# Eif4g3 Eukaryotic translation initiation factor 4 gamma, 3 in Rattus norvegicus [A0A0G2JY73]

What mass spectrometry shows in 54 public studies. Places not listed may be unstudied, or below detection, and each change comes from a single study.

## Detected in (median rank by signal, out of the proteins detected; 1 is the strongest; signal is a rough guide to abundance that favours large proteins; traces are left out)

* neurointermediate lobe of pituitary | no. 480 of 7400 (2 studies, 460 to 500)
* INS-1E cells | no. 1000 of 10000 (1 study)
* spermatids | no. 840 of 4200 (1 study)
* spermatocytes | no. 960 of 4300 (1 study)
* heart primordium | no. 1500 of 7200 (1 study)
* testis | no. 1200 of 4400 (2 studies, 790 to 1500)
* prostate | no. 1100 of 3900 (1 study)
* primitive heart tube | no. 1500 of 7100 (1 study)
* cortical neurons | no. 1100 of 3300 (2 studies)
* frontal cortex | no. 1400 of 5800 (2 studies, 810 to 2100)
* NR8383 cells | no. 1600 of 6000 (1 study)
* medial prefrontal cortex | no. 1400 of 4500 (1 study)
* hippocampus | no. 1500 of 4400 (9 studies, middle half 1200 to 1700)
* cerebellar white matter | no. 1800 of 4900 (1 study)
* brain | no. 1500 of 3600 (4 studies, 1200 to 1700)
* cerebellum molecular layer | no. 1800 of 5100 (1 study)
* submandibular gland | no. 1700 of 4700 (1 study)
* PC12 cells | no. 1600 of 3700 (2 studies, 1500 to 1600)
* spinal cord | no. 2100 of 6700 (2 studies, 590 to 3700)
* heart | no. 2100 of 6500 (2 studies, 1600 to 2600)
* neocortex | no. 1500 of 3300 (1 study)
* oligodendrocyte precursor cells | no. 1600 of 3400 (1 study)
* lung | no. 2500 of 7600 (2 studies, 2400 to 2600)
* cardiomyocytes | no. 2000 of 4000 (3 studies, 700 to 2000)
* cerebral cortex | no. 2000 of 3900 (1 study)
* R28 cells | no. 2100 of 4200 (1 study)
* medial amygdala | no. 2200 of 4500 (1 study)
* cardiac fibroblasts | no. 1800 of 2800 (1 study)
* nucleus accumbens | no. 2700 of 5900 (2 studies, 1500 to 3900)
* left atrium | no. 2700 of 5600 (1 study)
* Sertoli cells | no. 2400 of 4400 (1 study)
* left ventricle | no. 2700 of 5400 (1 study)
* right atrium | no. 2800 of 5700 (1 study)
* trigeminal ganglion | no. 2600 of 4800 (1 study)
* skeletal muscle | no. 2300 of 3400 (1 study)
* right ventricle | no. 2800 of 5300 (1 study)
* kidney | no. 3600 of 7300 (3 studies, 2700 to 3900)
* bone marrow mesenchymal stromal cells | no. 3600 of 7300 (1 study)
* INS-1 cells | no. 3000 of 5000 (1 study)
* atrial cardiomyocytes | no. 3000 of 4400 (1 study)
* cultured neuronal cells | no. 3600 of 6300 (1 study)
* kidney tubules | no. 3600 of 5900 (1 study)
* glomerulus | no. 4000 of 6200 (1 study)

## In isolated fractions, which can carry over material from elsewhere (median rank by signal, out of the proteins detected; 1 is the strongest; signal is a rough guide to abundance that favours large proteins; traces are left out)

* INS-1E cells, membranes | no. 920 of 9300 (1 study)
* frontal cortex, synaptosomes | no. 970 of 6700 (1 study)
* INS-1E cells, cytoplasm | no. 1100 of 6800 (1 study)
* INS-1E cells, nucleus | no. 2100 of 9300 (1 study)

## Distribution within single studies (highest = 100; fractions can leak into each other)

* testis 100, skeletal muscle 21, lung 21, kidney 18
* microvascular fragment spheroids 100, angiotumoroids 59, tumor cell spheroids 50
* fractions of INS-1E cells: cytoplasm 100, membranes 87, whole 87, nucleus 33

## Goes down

* angiotumoroid (tumor cells plus microvascular fragments) vs microvascular fragment spheroid [angiotumoroids of primary rat breast tumor cells co-cultured with adipose-derived microvascular fragments in low-attachment culture vs spheroids of rat adipose-derived microvascular fragments grown in low-attachment culture]: 1.7-fold (n=4)
* MCAO with 1 day reperfusion vs sham [right cerebral cortex of adult rats]: 1.6-fold (n=4)
* MCAO with 7 days reperfusion vs sham [right cerebral cortex of adult rats]: 1.6-fold (n=4)

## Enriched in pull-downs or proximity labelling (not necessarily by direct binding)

* UV crosslinked vs non-crosslinked, phenylephrine-treated cells [RNA-interactome-capture pull-downs from cultured neonatal rat cardiomyocytes]: 3.5-fold (n=2)
* TTBK2 pull-down vs GFP control [streptavidin pull-downs of biotinylated proteins from cultured rat cortical neurons expressing BioID2 fusions]: 12-fold (n=3)

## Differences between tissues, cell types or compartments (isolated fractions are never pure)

* nucleus vs total lysate [Rattus norvegicus INS-1E cells]: 2.5-fold lower (n=3)
* testis vs kidney [Rattus norvegicus]: 5.8-fold higher (n=4)

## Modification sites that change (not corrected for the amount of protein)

* S490 phosphorylation (A0A0G2JY73): cyclosporine A (3 weeks) vs saline vehicle [kidney of Wistar rats]: 1.5-fold higher (n=4)